Bos taurus SHBG protein (SHBG) [A5PKC2]

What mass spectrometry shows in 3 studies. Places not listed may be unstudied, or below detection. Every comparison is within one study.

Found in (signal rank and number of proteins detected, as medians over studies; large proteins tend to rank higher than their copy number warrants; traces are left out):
• blood plasma	rank 150 of 260 (1 study)
• vitreous humor	rank 720 of 1200 (1 study)
• submandibular gland	rank 1600 of 3100 (1 study)